== Proteome of human cultured cells transfected with control siRNA, without interferon-β (1 to 280 of 1682) ==

Human cultured cells were transfected with a non-targeting control siRNA and harvested without interferon-β stimulation. They are the untreated baseline for a study of how knockdown of ribosomal proteins changes the interferon response. Whole cell pellets were lysed, digested and measured by label-free proteomics.

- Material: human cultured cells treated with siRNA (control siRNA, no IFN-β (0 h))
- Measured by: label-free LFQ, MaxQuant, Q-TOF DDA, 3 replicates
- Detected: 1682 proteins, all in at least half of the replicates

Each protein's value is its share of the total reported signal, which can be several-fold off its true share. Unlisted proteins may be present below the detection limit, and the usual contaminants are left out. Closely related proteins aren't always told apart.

Rank	Gene	Protein id	Protein name	Share (%)	Found in
1	ACTG1	P63261	Actin, cytoplasmic 2	3.5	3/3
2	ALDH1A1	P00352	Aldehyde dehydrogenase 1A1	1.8	3/3
3	KRT8	P05787	Keratin, type II cytoskeletal 8	1.8	3/3
4	KRT18	P05783	Keratin, type I cytoskeletal 18	1.7	3/3
5	GAPDH	P04406	Glyceraldehyde-3-phosphate dehydrogenase	1.5	3/3
6	ANXA2/ANXA2P2	P07355	Annexin A2	1.3	3/3
7	VIM	P08670	Vimentin	1.3	3/3
8	PKM	P14618	Pyruvate kinase PKM	1.3	3/3
9	H4C1	P62805	Histone H4	1.2	3/3
10	FLNA	P21333	Filamin-A	1.1	3/3
11	TKT	P29401	Transketolase	1.1	3/3
12	MYH9	P35579	Myosin-9	0.98	3/3
13	ENO1	P06733	Alpha-enolase	0.93	3/3
14	ACTN4	O43707	Alpha-actinin-4	0.93	3/3
15	AKR1B10	O60218	Aldo-keto reductase family 1 member B10	0.91	3/3
16	H2AC14/H2AC12/H2AJ/…	Q99878	Histone H2A type 1-J	0.9	3/3
17	AKR1C2	P52895	Aldo-keto reductase family 1 member C2	0.89	3/3
18	H3C15	Q71DI3	Histone H3.2	0.87	3/3
19	EEF1A1/EEF1A1P5	P68104	Elongation factor 1-alpha 1	0.85	3/3
20	PGK1	P00558	Phosphoglycerate kinase 1	0.82	3/3
21	PLEC	Q15149	Plectin	0.81	3/3
22	ALDOA	P04075	Fructose-bisphosphate aldolase A	0.77	3/3
23	TUBB4B	P68371	Tubulin beta-4B chain	0.75	3/3
24	G6PD	P11413	Glucose-6-phosphate 1-dehydrogenase	0.75	3/3
25	LDHA	P00338	L-lactate dehydrogenase A chain	0.72	3/3
26	ANXA1	P04083	Annexin A1	0.72	3/3
27	AKR1B1	P15121	Aldo-keto reductase family 1 member B1	0.71	3/3
28	KRT7	P08729	Keratin, type II cytoskeletal 7	0.64	3/3
29	H2BC14/H2BC13/H2BC15/…	Q99879	Histone H2B type 1-M	0.64	3/3
30	HSPA8	P11142	Heat shock cognate 71 kDa protein	0.62	3/3
31	PPIA	P62937	Peptidyl-prolyl cis-trans isomerase A	0.61	3/3
32	HSPD1	P10809	60 kDa heat shock protein, mitochondrial	0.6	3/3
33	TPI1	P60174	Triosephosphate isomerase	0.59	3/3
34	HSPA5	P11021	Endoplasmic reticulum chaperone BiP	0.54	3/3
35	HSP90AA1	P07900	Heat shock protein HSP 90-alpha	0.54	3/3
36	PRDX1	Q06830	Peroxiredoxin-1	0.53	3/3
37	FLNB	O75369	Filamin-B	0.52	3/3
38	HSP90B1	P14625	Endoplasmin	0.51	3/3
39	GPI	P06744	Glucose-6-phosphate isomerase	0.5	3/3
40	TUBA1B	P68363	Tubulin alpha-1B chain	0.48	3/3
41	P4HB	P07237	Protein disulfide-isomerase	0.47	3/3
42	HNRNPA2B1	P22626	Heterogeneous nuclear ribonucleoproteins A2/B1	0.44	3/3
43	CLTC	Q00610	Clathrin heavy chain 1	0.41	3/3
44	NPM1	P06748	Nucleophosmin	0.4	3/3
45	AKR1C3	P42330	Aldo-keto reductase family 1 member C3	0.39	3/3
46	PGD	P52209	6-phosphogluconate dehydrogenase, decarboxylating	0.39	3/3
47	HNRNPU	Q00839	Heterogeneous nuclear ribonucleoprotein U	0.39	3/3
48	LMNA	P02545	Prelamin-A/C	0.38	3/3
49	VCP	P55072	Transitional endoplasmic reticulum ATPase	0.38	3/3
50	ATP5F1B	P06576	ATP synthase F(1) complex subunit beta, mitochondrial	0.36	3/3
51	PFN1	P07737	Profilin-1	0.35	3/3
52	ACLY	P53396	ATP-citrate synthase	0.34	3/3
53	EEF2	P13639	Elongation factor 2	0.34	3/3
54	H1-4	P10412	Histone H1.4	0.34	3/3
55	HSPA9	P38646	Stress-70 protein, mitochondrial	0.33	3/3
56	MSN	P26038	Moesin	0.33	3/3
57	UGDH	O60701	UDP-glucose 6-dehydrogenase	0.33	3/3
58	HNRNPA1/HNRNPA1L2	P09651	Heterogeneous nuclear ribonucleoprotein A1	0.33	3/3
59	ANXA4	P09525	Annexin A4	0.31	3/3
60	ACTC1/ACTA1	P68032	Actin, alpha cardiac muscle 1	0.31	3/3
61	SLC25A5	P05141	ADP/ATP translocase 2	0.31	3/3
62	YWHAZ	P63104	14-3-3 protein zeta/delta	0.31	3/3
63	MDH2	P40926	Malate dehydrogenase, mitochondrial	0.3	3/3
64	AHNAK	Q09666	Neuroblast differentiation-associated protein AHNAK	0.3	3/3
65	LDHB	P07195	L-lactate dehydrogenase B chain	0.3	3/3
66	NQO1	P15559	NAD(P)H dehydrogenase [quinone] 1	0.3	3/3
67	STAT1	P42224	Signal transducer and activator of transcription 1-alpha/beta	0.29	3/3
68	ALDH3A1	P30838	Aldehyde dehydrogenase, dimeric NADP-preferring	0.29	3/3
69	PDIA3	P30101	Protein disulfide-isomerase A3	0.29	3/3
70	SPTAN1	Q13813	Spectrin alpha chain, non-erythrocytic 1	0.28	3/3
71	ATP5F1A	P25705	ATP synthase F(1) complex subunit alpha, mitochondrial	0.28	3/3
72	SPTBN1	Q01082	Spectrin beta chain, non-erythrocytic 1	0.28	3/3
73	RPL4	P36578	Large ribosomal subunit protein uL4	0.27	3/3
74	FASN	P49327	Fatty acid synthase	0.27	3/3
75	HSPA1A	H0YG33	Heat shock 70 kDa protein 1A	0.26	3/3
76	TGM2	P21980	Protein-glutamine gamma-glutamyltransferase 2	0.26	3/3
77	PGAM1	P18669	Phosphoglycerate mutase 1	0.26	3/3
78	HSP90AB1	P08238	Heat shock protein HSP 90-beta	0.26	3/3
79	PRKDC	P78527	DNA-dependent protein kinase catalytic subunit	0.25	3/3
80	SOD2	P04179	Superoxide dismutase [Mn], mitochondrial	0.25	3/3
81	HNRNPK	P61978	Heterogeneous nuclear ribonucleoprotein K	0.24	3/3
82	MX1	P20591	Interferon-induced GTP-binding protein Mx1	0.24	3/3
83	HMGB1/HMGB1P1	P09429	High mobility group protein B1	0.23	3/3
84	HNRNPM	P52272	Heterogeneous nuclear ribonucleoprotein M	0.22	3/3
85	YWHAE	P62258	14-3-3 protein epsilon	0.22	3/3
86	TAGLN2	P37802	Transgelin-2	0.22	3/3
87	CFL1	P23528	Cofilin-1	0.22	3/3
88	S100A10	P60903	Protein S100-A10	0.21	3/3
89	NME2	P22392	Nucleoside diphosphate kinase B	0.21	3/3
90	ACTN1	P12814	Alpha-actinin-1	0.21	3/3
91	DYNC1H1	Q14204	Cytoplasmic dynein 1 heavy chain 1	0.21	3/3
92	TPM1	P09493	Tropomyosin alpha-1 chain	0.21	3/3
93	RPS27A/UBC	P62979	Ubiquitin-ribosomal protein eS31 fusion protein	0.2	3/3
94	UCHL1	P09936	Ubiquitin carboxyl-terminal hydrolase isozyme L1	0.2	3/3
95	GSTP1	P09211	Glutathione S-transferase P	0.2	3/3
96	TUFM	P49411	Elongation factor Tu, mitochondrial	0.19	3/3
97	GANAB	Q14697	Neutral alpha-glucosidase AB	0.19	3/3
98	PPIB	P23284	Peptidyl-prolyl cis-trans isomerase B	0.19	3/3
99	NCL	P19338	Nucleolin	0.19	3/3
100	CALR	P27797	Calreticulin	0.19	3/3
101	AKR1C1	Q04828	Aldo-keto reductase family 1 member C1	0.19	3/3
102	EEF1G	P26641	Elongation factor 1-gamma	0.18	3/3
103	RRBP1	Q9P2E9	Ribosome-binding protein 1	0.18	3/3
104	S100A6	P06703	Protein S100-A6	0.18	3/3
105	HLA-A	P04439	HLA class I histocompatibility antigen, A alpha chain	0.17	3/3
106	PDIA6	Q15084	Protein disulfide-isomerase A6	0.17	3/3
107	PDIA4	P13667	Protein disulfide-isomerase A4	0.17	3/3
108	SFPQ	P23246	Splicing factor, proline- and glutamine-rich	0.17	3/3
109	HNRNPH1	P31943	Heterogeneous nuclear ribonucleoprotein H	0.17	3/3
110	TUBB	P07437	Tubulin beta chain	0.17	3/3
111	CANX	P27824	Calnexin	0.16	3/3
112	EIF4A1	P60842	Eukaryotic initiation factor 4A-I	0.16	3/3
113	EIF5A/EIF5AL1/EIF5A2	P63241	Eukaryotic translation initiation factor 5A-1	0.16	3/3
114	RAN	P62826	GTP-binding nuclear protein Ran	0.16	3/3
115	RPS4X	P62701	Small ribosomal subunit protein eS4, X isoform	0.16	3/3
116	ITGB1	P05556	Integrin beta-1	0.16	3/3
117	TLN1	Q9Y490	Talin-1	0.15	3/3
118	LRPPRC	P42704	Leucine-rich PPR motif-containing protein, mitochondrial	0.15	3/3
119	TXNRD1	Q16881	Thioredoxin reductase 1, cytoplasmic	0.15	3/3
120	UBA1	P22314	Ubiquitin-like modifier-activating enzyme 1	0.15	3/3
121	HSPB1	P04792	Heat shock protein beta-1	0.15	3/3
122	TMSB10	P63313	Thymosin beta-10	0.15	3/3
123	STIP1	P31948	Stress-induced-phosphoprotein 1	0.15	3/3
124	HNRNPL	P14866	Heterogeneous nuclear ribonucleoprotein L	0.15	3/3
125	HNRNPC	P07910	Heterogeneous nuclear ribonucleoproteins C1/C2	0.14	3/3
126	PTBP1	P26599	Polypyrimidine tract-binding protein 1	0.14	3/3
127	EEF1D	P29692	Elongation factor 1-delta	0.14	3/3
128	NONO	Q15233	Non-POU domain-containing octamer-binding protein	0.14	3/3
129	IQGAP1	P46940	Ras GTPase-activating-like protein IQGAP1	0.14	3/3
130	TPM4	P67936	Tropomyosin alpha-4 chain	0.14	3/3
131	SLC3A2	P08195	Amino acid transporter heavy chain SLC3A2	0.14	3/3
132	NAMPT	P43490	Nicotinamide phosphoribosyltransferase	0.14	3/3
133	VDAC1	P21796	Non-selective voltage-gated ion channel VDAC1	0.13	3/3
134	RPSA	P08865	Small ribosomal subunit protein uS2	0.13	3/3
135	ILF3	Q12906	Interleukin enhancer-binding factor 3	0.13	3/3
136	RPL6	Q02878	Large ribosomal subunit protein eL6	0.13	3/3
137	KYNU	Q16719	Kynureninase	0.13	3/3
138	RPL7A	P62424	Large ribosomal subunit protein eL8	0.13	3/3
139	RPLP0	P05388	Large ribosomal subunit protein uL10	0.13	3/3
140	RPLP2	P05387	Large ribosomal subunit protein P2	0.13	3/3
141	RPL7	P18124	Large ribosomal subunit protein uL30	0.13	3/3
142	HSPE1	P61604	10 kDa heat shock protein, mitochondrial	0.13	3/3
143	CKAP4	Q07065	Cytoskeleton-associated protein 4	0.13	3/3
144	HNRNPA3	P51991	Heterogeneous nuclear ribonucleoprotein A3	0.13	3/3
145	PFKP	Q01813	ATP-dependent 6-phosphofructokinase, platelet type	0.13	3/3
146	RPS3A	P61247	Small ribosomal subunit protein eS1	0.13	3/3
147	RPS6	P62753	Small ribosomal subunit protein eS6	0.13	3/3
148	TXN	P10599	Thioredoxin	0.13	3/3
149	DHX9	Q08211	ATP-dependent RNA helicase A	0.12	3/3
150	TALDO1	P37837	Transaldolase	0.12	3/3
151	VCL	P18206	Vinculin	0.12	3/3
152	XRCC6	P12956	X-ray repair cross-complementing protein 6	0.12	3/3
153	CPS1	P31327	Carbamoyl-phosphate synthase [ammonia], mitochondrial	0.12	3/3
154	RPL8	P62917	Large ribosomal subunit protein uL2	0.12	3/3
155	PLS3	P13797	Plastin-3	0.12	3/3
156	PRDX3	P30048	Thioredoxin-dependent peroxide reductase, mitochondrial	0.12	3/3
157	PDLIM1	O00151	PDZ and LIM domain protein 1	0.12	3/3
158	HNRNPD	Q14103	Heterogeneous nuclear ribonucleoprotein D0	0.12	3/3
159	HSPA4	P34932	Heat shock 70 kDa protein 4	0.12	3/3
160	PABPC1	P11940	Polyadenylate-binding protein 1	0.12	3/3
161	GOT2	P00505	Aspartate aminotransferase, mitochondrial	0.12	3/3
162	RPS12	P25398	Small ribosomal subunit protein eS12	0.12	3/3
163	DDX5	P17844	Probable ATP-dependent RNA helicase DDX5	0.12	3/3
164	EZR	P15311	Ezrin	0.12	3/3
165	RPL19	P84098	Large ribosomal subunit protein eL19	0.12	3/3
166	GDI2	P50395	Rab GDP dissociation inhibitor beta	0.12	3/3
167	CCT3	P49368	T-complex protein 1 subunit gamma	0.11	3/3
168	LGALS1	P09382	Galectin-1	0.11	3/3
169	PCBP1	Q15365	Poly(rC)-binding protein 1	0.11	3/3
170	HADHA	P40939	Trifunctional enzyme subunit alpha, mitochondrial	0.11	3/3
171	PHB2	Q99623	Prohibitin-2	0.11	3/3
172	TPM3	P06753	Tropomyosin alpha-3 chain	0.11	3/3
173	ISG15	P05161	Ubiquitin-like protein ISG15	0.11	3/3
174	CA12	O43570	Carbonic anhydrase 12	0.11	3/3
175	MYL6	P60660	Myosin light polypeptide 6	0.11	3/3
176	RPL3	P39023	Large ribosomal subunit protein uL3	0.11	3/3
177	RPS8	P62241	Small ribosomal subunit protein eS8	0.11	3/3
178	PLOD2	O00469	Procollagen-lysine,2-oxoglutarate 5-dioxygenase 2	0.11	3/3
179	SYNCRIP	O60506	Heterogeneous nuclear ribonucleoprotein Q	0.11	3/3
180	HINT1	P49773	Adenosine 5'-monophosphoramidase HINT1	0.11	3/3
181	PRDX6	P30041	Peroxiredoxin-6	0.11	3/3
182	ANXA5	P08758	Annexin A5	0.11	3/3
183	RPL13	P26373	Large ribosomal subunit protein eL13	0.11	3/3
184	RPN1	P04843	Dolichyl-diphosphooligosaccharide--protein glycosyltransferase subunit 1	0.11	3/3
185	CCT2	P78371	T-complex protein 1 subunit beta	0.1	3/3
186	MTHFD1	P11586	C-1-tetrahydrofolate synthase, cytoplasmic	0.1	3/3
187	YWHAG	P61981	14-3-3 protein gamma	0.1	3/3
188	RPL18	Q07020	Large ribosomal subunit protein eL18	0.1	3/3
189	ALDH2	P05091	Aldehyde dehydrogenase, mitochondrial	0.1	3/3
190	FTH1	P02794	Ferritin heavy chain	0.1	3/3
191	ASPH	Q12797	Aspartyl/asparaginyl beta-hydroxylase	0.1	3/3
192	S100A11	P31949	Protein S100-A11	0.1	3/3
193	PHB1	P35232	Prohibitin 1	0.1	3/3
194	H2AC6/H2AC25/H2AC4	Q93077	Histone H2A type 1-C	0.1	3/3
195	RPL32	P62910	Large ribosomal subunit protein eL32	0.1	3/3
196	RPL5	P46777	Large ribosomal subunit protein uL18	0.1	3/3
197	CCT5	P48643	T-complex protein 1 subunit epsilon	0.099	3/3
198	CCT8	P50990	T-complex protein 1 subunit theta	0.099	3/3
199	H2BC21/H2BC3/H2BC17/…	Q16778	Histone H2B type 2-E	0.099	3/3
200	RPL10A	P62906	Large ribosomal subunit protein uL1	0.099	3/3
201	PA2G4	Q9UQ80	Proliferation-associated protein 2G4	0.098	3/3
202	RPL10	P27635	Large ribosomal subunit protein uL16	0.098	3/3
203	CTSD	P07339	Cathepsin D	0.098	3/3
204	AGR2	O95994	Anterior gradient protein 2 homolog	0.097	3/3
205	IMMT	Q16891	MICOS complex subunit MIC60	0.096	3/3
206	KRT19	P08727	Keratin, type I cytoskeletal 19	0.096	3/3
207	IDH1	O75874	Isocitrate dehydrogenase [NADP] cytoplasmic	0.096	3/3
208	RNF213	Q63HN8	E3 ubiquitin-protein ligase RNF213	0.096	3/3
209	KPNB1	Q14974	Importin subunit beta-1	0.096	3/3
210	RPL15	P61313	Large ribosomal subunit protein eL15	0.095	3/3
211	MVP	Q14764	Major vault protein	0.094	3/3
212	AKR1A1	P14550	Aldo-keto reductase family 1 member A1	0.094	3/3
213	LAP3	P28838	Cytosol aminopeptidase	0.094	3/3
214	ETFA	P13804	Electron transfer flavoprotein subunit alpha, mitochondrial	0.093	3/3
215	RPL26	P61254	Large ribosomal subunit protein uL24	0.092	3/3
216	PSAP	P07602	Prosaposin	0.092	3/3
217	RPS11	P62280	Small ribosomal subunit protein uS17	0.092	3/3
218	MACROH2A1	O75367	Core histone macro-H2A.1	0.092	3/3
219	YWHAQ	P27348	14-3-3 protein theta	0.091	3/3
220	CSE1L	P55060	Exportin-2	0.09	3/3
221	RPS5	P46782	Small ribosomal subunit protein uS7	0.09	3/3
222	ATP2A2	P16615	Sarcoplasmic/endoplasmic reticulum calcium ATPase 2	0.089	3/3
223	DPYSL2	Q16555	Dihydropyrimidinase-related protein 2	0.089	3/3
224	RPL17	P18621	Large ribosomal subunit protein uL22	0.089	3/3
225	MATR3	P43243	Matrin-3	0.089	3/3
226	ETFB	P38117	Electron transfer flavoprotein subunit beta	0.088	3/3
227	AHCY	P23526	Adenosylhomocysteinase	0.088	3/3
228	RBMX/RBMXL1	P38159	RNA-binding motif protein, X chromosome	0.088	3/3
229	MAP1B	P46821	Microtubule-associated protein 1B	0.087	3/3
230	NAP1L1	P55209	Nucleosome assembly protein 1-like 1	0.087	3/3
231	SND1	Q7KZF4	Staphylococcal nuclease domain-containing protein 1	0.085	3/3
232	SQOR	Q9Y6N5	Sulfide:quinone oxidoreductase, mitochondrial	0.085	3/3
233	UQCRC1	P31930	Cytochrome b-c1 complex subunit 1, mitochondrial	0.085	3/3
234	CTSB	P07858	Cathepsin B	0.085	3/3
235	PSME1	Q06323	Proteasome activator complex subunit 1	0.084	3/3
236	RACK1	P63244	Small ribosomal subunit protein RACK1	0.084	3/3
237	RPL23	P62829	Large ribosomal subunit protein uL14	0.083	3/3
238	LRRC59	Q96AG4	Leucine-rich repeat-containing protein 59	0.083	3/3
239	SERPINH1	P50454	Serpin H1	0.083	3/3
240	COX5A	P20674	Cytochrome c oxidase subunit 5A, mitochondrial	0.082	3/3
241	RPS3	P23396	Small ribosomal subunit protein uS3	0.082	3/3
242	CCT6A	P40227	T-complex protein 1 subunit zeta	0.081	3/3
243	CS	O75390	Citrate synthase, mitochondrial	0.081	3/3
244	SLC25A3	Q00325	Solute carrier family 25 member 3	0.081	3/3
245	ATIC	P31939	Bifunctional purine biosynthesis protein ATIC	0.081	3/3
246	PARK7	Q99497	Parkinson disease protein 7	0.08	3/3
247	RPS13	P62277	Small ribosomal subunit protein uS15	0.08	3/3
248	EIF3A	Q14152	Eukaryotic translation initiation factor 3 subunit A	0.079	3/3
249	HADHB	P55084	Trifunctional enzyme subunit beta, mitochondrial	0.079	3/3
250	CLIC1	O00299	Chloride intracellular channel protein 1	0.077	3/3
251	KTN1	Q86UP2	Kinectin	0.077	3/3
252	PEBP1	P30086	Phosphatidylethanolamine-binding protein 1	0.077	3/3
253	RPS2	P15880	Small ribosomal subunit protein uS5	0.076	3/3
254	EPRS1	P07814	Bifunctional glutamate/proline--tRNA ligase	0.076	3/3
255	EPHX1	P07099	Epoxide hydrolase 1	0.075	3/3
256	IFIT1	P09914	Antiviral innate immune response effector IFIT1	0.075	3/3
257	VDAC2	P45880	Non-selective voltage-gated ion channel VDAC2	0.075	3/3
258	SOD1	P00441	Superoxide dismutase [Cu-Zn]	0.075	3/3
259	XRCC5	P13010	X-ray repair cross-complementing protein 5	0.075	3/3
260	ACADVL	P49748	Very long-chain specific acyl-CoA dehydrogenase, mitochondrial	0.075	3/3
261	CD44	P16070	CD44 antigen	0.075	3/3
262	CCT4	P50991	T-complex protein 1 subunit delta	0.074	3/3
263	GLUD1/GLUD2	P00367	Glutamate dehydrogenase 1, mitochondrial	0.074	3/3
264	TMSB4X	P62328	Thymosin beta-4	0.074	2/3
265	HNRNPF	P52597	Heterogeneous nuclear ribonucleoprotein F	0.073	3/3
266	RPL23A	P62750	Large ribosomal subunit protein uL23	0.073	3/3
267	HSD17B10	Q99714	3-hydroxyacyl-CoA dehydrogenase type-2	0.072	3/3
268	BASP1	P80723	Brain acid soluble protein 1	0.072	3/3
269	RPL12	P30050	Large ribosomal subunit protein uL11	0.071	3/3
270	LGALS3BP	Q08380	Galectin-3-binding protein	0.071	3/3
271	CBR1	P16152	Carbonyl reductase [NADPH] 1	0.071	3/3
272	COX4I1	P13073	Cytochrome c oxidase subunit 4 isoform 1, mitochondrial	0.071	3/3
273	IFIT3	O14879	Interferon-induced protein with tetratricopeptide repeats 3	0.071	3/3
274	OAS3	Q9Y6K5	2'-5'-oligoadenylate synthase 3	0.071	3/3
275	RPS18	P62269	Small ribosomal subunit protein uS13	0.071	3/3
276	HDGF	P51858	Hepatoma-derived growth factor	0.07	3/3
277	DDX3X	O00571	ATP-dependent RNA helicase DDX3X	0.07	3/3
278	HNRNPUL1	Q9BUJ2	Heterogeneous nuclear ribonucleoprotein U-like protein 1	0.07	3/3
279	LASP1	Q14847	LIM and SH3 domain protein 1	0.069	3/3
280	TCP1	P17987	T-complex protein 1 subunit alpha	0.069	3/3

Beside actin, glycolytic enzymes and the epithelial keratins 8, 18 and 7, the most abundant proteins include aldo-keto reductases (AKR1B10, AKR1C2, AKR1C3, AKR1B1), ALDH1A1 and pentose-phosphate enzymes (G6PD, TKT, PGD). Many of these are targets of the oxidative-stress regulator NRF2, so the line appears to have strong NRF2 activity.